**Probable secretion pathway ATPase (PA5210) in Pseudomonas aeruginosa [Q9HTY0]**

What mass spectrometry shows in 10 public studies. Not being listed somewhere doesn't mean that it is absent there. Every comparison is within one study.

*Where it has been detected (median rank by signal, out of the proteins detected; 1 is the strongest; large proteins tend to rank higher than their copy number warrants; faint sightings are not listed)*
- cultured cells (Pseudomonas aeruginosa with Pseudomonas phage phiKZ): rank 540 of 3300 (1 study)
- cultured cells (Pseudomonas aeruginosa with Pseudomonas phage WCHPA-P1): rank 1000 of 3400 (1 study)
- cultured cells: rank 1300 of 2800 (9 studies, middle half 850 to 1400)
- intracellular in epithelial cells (Pseudomonas aeruginosa with Homo sapiens): rank 2700 of 4200 (1 study)

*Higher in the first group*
- Pseudomonas aeruginosa clinical isolate LESB58 grown in cation-adjusted Mueller-Hinton broth; hydrogen peroxide (2 h) vs untreated 2 h control: 1.6× (n=4)

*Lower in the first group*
- Pseudomonas aeruginosa cultured in LB medium to early stationary phase; oxaborole-resistant mutant 10 vs wild type: 2.2× (n=4)
- Pseudomonas aeruginosa cultured in LB medium to early stationary phase; oxaborole-resistant mutant 11 vs wild type: 2× (n=4)